ATP6V1A – V-type proton ATPase catalytic subunit A in Homo sapiens (entries 1 to 263 of 1318)

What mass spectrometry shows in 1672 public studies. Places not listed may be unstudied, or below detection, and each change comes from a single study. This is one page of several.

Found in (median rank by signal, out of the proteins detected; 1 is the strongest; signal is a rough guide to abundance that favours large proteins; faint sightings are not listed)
* kidney tubules; no. 32 of 5000 (1 study)
* perirhinal cortex; no. 40 of 4900 (1 study)
* premotor cortex; no. 41 of 3700 (1 study)
* CA1 region of hippocampus; no. 54 of 5300 (1 study)
* hippocampal graft (Homo sapiens with Mus musculus); no. 79 of 7600 (1 study)
* entorhinal cortex; no. 64 of 4800 (1 study)
* cerebellum; no. 62 of 3700 (5 studies, 49 to 190)
* olfactory bulb; no. 69 of 3000 (2 studies, 66 to 72)
* kidney tubulointerstitium; no. 100 of 6800 (1 study)
* retinal pigment epithelium; no. 120 of 7100 (1 study)
* cerebral cortex; no. 96 of 4600 (6 studies, 50 to 420)
* middle temporal gyrus; no. 82 of 3200 (1 study)
* brain; no. 94 of 3800 (7 studies, 51 to 320)
* monocyte-derived macrophages; no. 89 of 3400 (11 studies, middle half 66 to 140)
* temporal cortex; no. 110 of 4800 (2 studies, 100 to 110)
* tubulointerstitium; no. 55 of 1300 (1 study)
* dorsolateral prefrontal cortex; no. 82 of 2800 (1 study)
* medulloblastoma tumor; no. 150 of 8300 (1 study)
* frontal cortex; no. 99 of 3500 (6 studies, 44 to 170)
* sensorimotor cortex; no. 95 of 3200 (1 study)
* brainstem; no. 110 of 4000 (1 study)
* mature monocyte-derived dendritic cells (Homo sapiens with human herpesvirus 1); no. 100 of 3800 (1 study)
* hippocampus; no. 110 of 4100 (4 studies, 54 to 140)
* macrophages; no. 100 of 3600 (2 studies, 88 to 120)
* pheochromocytoma cells; no. 100 of 3600 (1 study)
* dentate gyrus; no. 120 of 4900 (1 study)
* 92-1 cells; no. 99 of 2900 (1 study)
* amygdala; no. 76 of 1700 (1 study)
* K029A cells; no. 160 of 6600 (1 study)
* monocytes (Homo sapiens with Zika virus); no. 110 of 2800 (1 study)
* temporal lobe; no. 120 of 3800 (1 study)
* organotypic epidermis; no. 160 of 6700 (1 study)
* substantia nigra; no. 110 of 3200 (4 studies, 91 to 240)
* kidney cortex; no. 140 of 4600 (2 studies, 110 to 170)
* SaOS-2 cells; no. 170 of 7000 (1 study)
* osteoblasts; no. 170 of 7100 (1 study)
* mature monocyte-derived dendritic cells; no. 130 of 3800 (1 study)
* prefrontal cortex; no. 85 of 1600 (3 studies, 36 to 91)
* parietal cortex; no. 130 of 3700 (1 study)
* monocyte-derived mature dendritic cells; no. 130 of 3900 (1 study)
* monocyte-derived mature dendritic cells (Homo sapiens with Human alphaherpesvirus 1); no. 140 of 3900 (1 study)
* TT cells; no. 210 of 8100 (1 study)
* retina; no. 150 of 4100 (2 studies, 95 to 200)
* monocyte-derived mature dendritic cells (Homo sapiens with Human alphaherpesvirus 2); no. 160 of 3900 (1 study)
* iPSC-derived macrophages; no. 170 of 4500 (4 studies, 89 to 320)
* WM239A cells; no. 220 of 7200 (1 study)
* iPSC-derived microglia; no. 180 of 4800 (4 studies, 140 to 240)
* occipital cortex; no. 160 of 3800 (1 study)
* Huh7 cells (Homo sapiens with Poliovirus); no. 110 of 1800 (1 study)
* iris; no. 140 of 2800 (1 study)
* COR-L24 cells; no. 250 of 8500 (1 study)
* cortical organoids; no. 190 of 4800 (5 studies, 130 to 450)
* mature monocyte-derived dendritic cells (Homo sapiens with human herpesvirus 2); no. 170 of 3800 (1 study)
* Purkinje cells; no. 160 of 3400 (1 study)
* kidney; no. 140 of 2700 (10 studies, middle half 130 to 170)
* medulloblastoma; no. 250 of 7700 (2 studies, 140 to 360)
* white matter; no. 130 of 2000 (6 studies, 50 to 220)
* iPSC-derived retinal pigment epithelium; no. 260 of 7600 (1 study)
* pancreatic β-like cell spheroids; no. 140 of 2400 (1 study)
* melanoma; no. 260 of 7300 (3 studies, 260 to 610)
* UPMD2 cells; no. 170 of 3200 (1 study)
* myospheres; no. 150 of 2500 (1 study)
* low-grade serous ovarian cancer cells; no. 180 of 3400 (1 study)
* SK-MEL-28 cells; no. 250 of 7000 (2 studies, 160 to 350)
* Huh7 cells (Homo sapiens with Dengue virus); no. 130 of 1800 (1 study)
* kidney tubular epithelial cells; no. 300 of 9200 (1 study)
* paraganglioma; no. 190 of 3500 (1 study)
* 3D bone model; no. 180 of 3300 (1 study)
* UPMM3 cells; no. 180 of 3200 (1 study)
* intervertebral disc (Homo sapiens with Mycobacterium tuberculosis); no. 120 of 1400 (1 study)
* microglia; no. 280 of 7200 (1 study)
* monocyte-derived dendritic cells; no. 150 of 2100 (1 study)
* valve interstitial cells; no. 290 of 7600 (1 study)
* iPSC-derived neurons; no. 270 of 6800 (6 studies, 210 to 1100)
* midbrain organoids; no. 230 of 4400 (2 studies, 120 to 340)
* endothelial cells; no. 230 of 4300 (1 study)
* pericytes; no. 290 of 6500 (1 study)
* KBM-7 cells; no. 310 of 7500 (1 study)
* tumor-associated macrophages; no. 250 of 4700 (2 studies, 52 to 440)
* pancreatic neuroendocrine neoplasm; no. 300 of 7000 (1 study)
* metastatic pancreatic ductal adenocarcinoma tumor; no. 300 of 7000 (1 study)
* motor cortex; no. 210 of 3000 (1 study)
* glioblastoma tumor; no. 210 of 3100 (1 study)
* monocytes; no. 210 of 2900 (4 studies, 80 to 220)
* induced neurons; no. 300 of 5900 (5 studies, 120 to 1300)
* circulating osteoprogenitor cells; no. 210 of 2900 (1 study)
* NCI-H838 cells; no. 230 of 3100 (1 study)
* skeletal muscle myotubes; no. 240 of 3400 (2 studies, 180 to 310)
* hepatic stellate cells; no. 330 of 6400 (1 study)
* Huh7 cells (Homo sapiens with Zika virus); no. 180 of 1800 (1 study)
* iPSC-derived neural cells; no. 380 of 8300 (1 study)
* naive pluripotent stem cells; no. 280 of 4300 (1 study)
* adrenal medulla; no. 210 of 2400 (1 study)
* iPSC-derived dopaminergic neurons; no. 400 of 8800 (1 study)
* bone marrow stromal stem cells; no. 260 of 3700 (1 study)
* Tig120 fibroblasts; no. 260 of 3500 (1 study)
* cervical squamous cell carcinoma cells; no. 350 of 6300 (1 study)
* Merkel cell carcinoma xenograft tumor (Homo sapiens with Mus musculus); no. 460 of 11000 (1 study)
* iPSC-derived neuronal cells; no. 390 of 7600 (1 study)
* pelvis bone marrow; no. 330 of 5500 (1 study)
* neutrophils; no. 250 of 3100 (4 studies, 140 to 360)
* renal proximal tubular epithelial cells; no. 390 of 7500 (1 study)
* epithelium overlying fibroblastic foci; no. 230 of 2500 (1 study)
* renal proximal tubular epithelial cells (Homo sapiens with BK polyomavirus); no. 390 of 7500 (1 study)
* TEX cells; no. 380 of 6800 (1 study)
* SNU-423 cells; no. 380 of 6600 (1 study)
* astrocytes (Homo sapiens with Severe acute respiratory syndrome coronavirus 2); no. 350 of 5600 (1 study)
* limbal epithelial stem cells; no. 300 of 4100 (1 study)
* esophageal epithelium; no. 240 of 2500 (1 study)
* Ewing sarcoma cells; no. 400 of 7300 (1 study)
* NB1 cells; no. 430 of 8300 (2 studies, 210 to 650)
* high-grade glioma; no. 280 of 3500 (2 studies, 180 to 380)
* choroid plexus organoids; no. 380 of 6300 (1 study)
* astrocytes (Homo sapiens with Human immunodeficiency virus 1 with Severe acute respiratory syndrome coronavirus 2); no. 360 of 5600 (1 study)
* UPMM2 cells; no. 260 of 3000 (1 study)
* SK-MEL-239 cells; no. 330 of 4700 (1 study)
* BT-549 cells; no. 370 of 5900 (4 studies, 310 to 1300)
* vertebra bone marrow; no. 360 of 5400 (1 study)
* lung adenocarcinoma cells; no. 370 of 5600 (3 studies, 310 to 860)
* PL-21 cells; no. 370 of 5700 (1 study)
* medulla oblongata; no. 270 of 2900 (1 study)
* KCNR cells; no. 470 of 8700 (1 study)
* THP-1 cells (Homo sapiens with Semliki Forest virus); no. 360 of 4900 (1 study)
* cortical plate; no. 260 of 2600 (1 study)
* MDA-MB-468 cells; no. 380 of 5600 (5 studies, 310 to 1100)
* MAST109 cells; no. 480 of 8700 (1 study)
* internal thoracic artery endothelial cells; no. 280 of 3000 (1 study)
* A549-hACE2 cells; no. 420 of 6700 (1 study)
* LS1034 cells; no. 460 of 7900 (1 study)
* cerebral organoids; no. 380 of 5400 (9 studies, middle half 320 to 630)
* cortical neurons; no. 240 of 2200 (1 study)
* RC-K8 cells; no. 460 of 7800 (1 study)
* intervertebral disc; no. 200 of 1400 (1 study)
* spinal cord; no. 150 of 820 (1 study)
* olfactory neuroepithelial cells; no. 290 of 2900 (1 study)
* OPM-2 cells; no. 480 of 8100 (1 study)
* skin organoid epidermis; no. 450 of 7100 (1 study)
* Mono-Mac-6 cells; no. 420 of 6000 (1 study)
* pericytes (Homo sapiens with Severe acute respiratory syndrome coronavirus 2); no. 440 of 6500 (1 study)
* MRC-5 cells (Homo sapiens with Simian adenovirus Y25 with Severe acute respiratory syndrome coronavirus 2); no. 420 of 5900 (1 study)
* A549-hACE2 cells (Homo sapiens with Severe acute respiratory syndrome coronavirus 2); no. 450 of 6700 (1 study)
* MNT-1 cells; no. 420 of 5800 (2 studies, 340 to 490)
* Mast97 cells; no. 510 of 8700 (1 study)
* iPSC-derived cortical neurons; no. 410 of 5500 (2 studies, 27 to 790)
* synovial fibroblasts; no. 310 of 3200 (2 studies, 140 to 480)
* MD55A3 cells; no. 480 of 7700 (1 study)
* THP-1 macrophages; no. 350 of 4000 (10 studies, middle half 260 to 500)
* lens; no. 170 of 880 (2 studies, 140 to 190)
* pelvis; no. 410 of 5400 (1 study)
* pericytes (Homo sapiens with Human immunodeficiency virus 1 with Severe acute respiratory syndrome coronavirus 2); no. 450 of 6500 (1 study)
* D283 Med cells; no. 550 of 9600 (1 study)
* bronchial epithelial cells (Homo sapiens with Severe acute respiratory syndrome-related coronavirus); no. 420 of 5400 (1 study)
* GSC456 glioblastoma stem cells; no. 480 of 7000 (1 study)
* proximal tubular epithelial cells; no. 460 of 6400 (1 study)
* pancreatic islets; no. 390 of 4700 (3 studies, 260 to 730)
* pluripotent stem cell-derived neurons; no. 370 of 4100 (1 study)
* SCaBER cells; no. 420 of 5400 (1 study)
* CHME3 cells; no. 360 of 3800 (1 study)
* Hep3B2.1-7 cells; no. 470 of 6600 (1 study)
* 22Rv1 cells; no. 420 of 5100 (9 studies, middle half 350 to 670)
* bone marrow mesenchymal progenitor cells; no. 340 of 3500 (1 study)
* MCF7 and T47D cells; no. 510 of 7400 (1 study)
* peripheral blood leukemia cells; no. 450 of 5600 (3 studies, 400 to 510)
* bronchial epithelial cells (Homo sapiens with Severe acute respiratory syndrome coronavirus 2); no. 440 of 5400 (1 study)
* brain parenchyma; no. 140 of 570 (1 study)
* pancreatic duct-like organoids; no. 430 of 5200 (2 studies, 320 to 530)
* lung tumor; no. 420 of 4700 (5 studies, 190 to 780)
* osteosarcoma cells; no. 510 of 7100 (1 study)
* iPSC-derived astrocytes (Homo sapiens with JC polyomavirus); no. 530 of 7600 (1 study)
* THP-1 macrophages (Homo sapiens with Vaccinia virus); no. 520 of 7200 (1 study)
* pleura; no. 450 of 5500 (1 study)
* ARPE-19 cells; no. 490 of 6600 (2 studies, 440 to 540)
* trophoblast stem cells; no. 440 of 5200 (2 studies, 280 to 600)
* placenta barrier model; no. 510 of 7000 (1 study)
* EOL-1 cells; no. 470 of 5900 (1 study)
* cultured cancer cells; no. 560 of 8300 (1 study)
* coronary artery smooth muscle cells; no. 370 of 3600 (2 studies, 200 to 540)
* epidermis; no. 260 of 1900 (5 studies, 230 to 600)
* HBEC3-KT cells; no. 420 of 4600 (1 study)
* pancreatic stellate cells; no. 400 of 4200 (1 study)
* HFF-1 cells (Homo sapiens with Human betaherpesvirus 5); no. 440 of 5100 (1 study)
* ovarian carcinoma; no. 410 of 4400 (1 study)
* iPSC-derived midbrain dopaminergic neurons; no. 520 of 6800 (2 studies, 190 to 850)
* HFFF2 cells (Homo sapiens with Human betaherpesvirus 5); no. 520 of 6800 (1 study)
* U251 cells; no. 470 of 5400 (3 studies, 390 to 540)
* meninges; no. 330 of 2800 (2 studies, 150 to 520)
* SKM-1 cells; no. 490 of 6000 (1 study)
* HBLAK cells; no. 310 of 2400 (1 study)
* blood neutrophils; no. 380 of 3500 (10 studies, middle half 320 to 480)
* LS180 cells; no. 670 of 11000 (1 study)
* Caco-2 cells (Homo sapiens with Severe acute respiratory syndrome coronavirus 2); no. 460 of 5100 (4 studies, 340 to 920)
* epidermis of skin equivalent; no. 390 of 3700 (1 study)
* thyroid gland; no. 400 of 4000 (3 studies, 390 to 520)
* hTERT RPE-1 cells; no. 540 of 7100 (3 studies, 440 to 610)
* brainstem organoids; no. 350 of 3000 (1 study)
* BeWo b30 cells; no. 410 of 4000 (1 study)
* cerebral thrombus; no. 150 of 530 (1 study)
* sonicate fluid; no. 280 of 1900 (2 studies, 180 to 380)
* SK-MEL-2 cells; no. 520 of 6600 (1 study)
* intestinal epithelial cell monolayers; no. 480 of 5500 (1 study)
* skull bone marrow; no. 430 of 4300 (1 study)
* U-87 MG cells; no. 470 of 5200 (4 studies, 350 to 680)
* Burkitt lymphoma tumor; no. 460 of 4900 (1 study)
* dental pulp stem cells; no. 430 of 4400 (1 study)
* Huh7 cells (Homo sapiens with MERS coronavirus); no. 540 of 6900 (1 study)
* Hs 578T cells; no. 490 of 5600 (2 studies, 140 to 850)
* intermediate monocytes; no. 420 of 4100 (1 study)
* craniopharyngioma; no. 400 of 3600 (1 study)
* QBI-293 cells; no. 560 of 7000 (1 study)
* acute myeloid leukemia cells; no. 440 of 4300 (1 study)
* dermal fibroblasts; no. 490 of 5300 (10 studies, middle half 420 to 680)
* reticulocytes; no. 230 of 1200 (1 study)
* bone marrow stromal cells; no. 360 of 2800 (2 studies, 260 to 460)
* B-ALL cells; no. 290 of 1800 (1 study)
* myoblasts (Homo sapiens with Zika virus); no. 390 of 3300 (1 study)
* BT-20 cells; no. 530 of 6000 (2 studies, 470 to 580)
* glioblastoma; no. 400 of 3400 (8 studies, middle half 320 to 490)
* gastric tumor tissue; no. 260 of 1500 (1 study)
* A673 cells; no. 530 of 5900 (2 studies, 460 to 600)
* low-grade serous ovarian carcinoma cell lines; no. 510 of 5500 (1 study)
* HK-2 cells; no. 470 of 4600 (2 studies, 180 to 750)
* trophectoderm-like cells; no. 640 of 8600 (1 study)
* VL-17A cells; no. 540 of 6100 (1 study)
* ovarian tumor; no. 590 of 7300 (3 studies, 480 to 1100)
* THP-1 cells (Homo sapiens with Mycobacterium marinum); no. 380 of 3100 (1 study)
* AML blasts; no. 530 of 5800 (2 studies, 380 to 670)
* iPSC-derived midbrain progenitor cells; no. 570 of 6700 (1 study)
* OCI-AML5 cells; no. 530 of 5900 (1 study)
* HCCLM3 cells; no. 530 of 5800 (1 study)
* peripheral blood AML blasts; no. 520 of 5500 (1 study)
* platelets; no. 390 of 3100 (7 studies, 290 to 630)
* differentiated neural progenitor cells; no. 540 of 5900 (1 study)
* cardiac microtissue; no. 410 of 3300 (1 study)
* GAMG cells; no. 590 of 7000 (2 studies, 580 to 610)
* PNT1A cells; no. 520 of 5300 (1 study)
* patient-derived tumoroids; no. 580 of 6600 (1 study)
* honeycomb cyst airway; no. 420 of 3500 (1 study)
* 293T cells (Homo sapiens with Severe acute respiratory syndrome coronavirus 2); no. 620 of 7600 (1 study)
* NALM-6 cells; no. 640 of 8100 (1 study)
* Huh7 xenograft tumor (Homo sapiens with Mus musculus); no. 470 of 4400 (1 study)
* vertebra; no. 540 of 5700 (1 study)
* brain microvascular endothelial cells; no. 500 of 4900 (5 studies, 400 to 1000)
* 2-cell embryo; no. 560 of 6100 (1 study)
* Hs68 cells; no. 240 of 1200 (1 study)
* MM6 cells; no. 560 of 5900 (1 study)
* bone marrow leukemic blasts; no. 340 of 2200 (1 study)
* U1 cells (Homo sapiens with Human immunodeficiency virus 1); no. 580 of 6400 (1 study)
* ML-2 cells; no. 550 of 5800 (1 study)
* HAP1 cells; no. 610 of 7000 (12 studies, middle half 520 to 850)
* NCI-H660 cells; no. 710 of 9500 (1 study)
* lung alveoli; no. 300 of 1700 (1 study)
* bone marrow reticulocytes; no. 300 of 1700 (1 study)
* neuroepithelial stem cells; no. 420 of 3200 (1 study)
* adrenal gland; no. 580 of 6300 (3 studies, 340 to 1000)
* CD34+ hematopoietic stem/progenitor cells; no. 620 of 7000 (1 study)
* alveoli; no. 280 of 1400 (1 study)
* LNCaP AI cells; no. 610 of 6700 (1 study)
* SIG-M5 cells; no. 560 of 5800 (1 study)
* BE(2)-C cells; no. 550 of 5400 (2 studies, 360 to 740)
* low-density neutrophils; no. 430 of 3200 (1 study)
* differentiated neurons; no. 420 of 3200 (1 study)
* iPSC-derived myoblasts; no. 570 of 5700 (1 study)
* iPSC-derived endothelial cells; no. 620 of 6700 (1 study)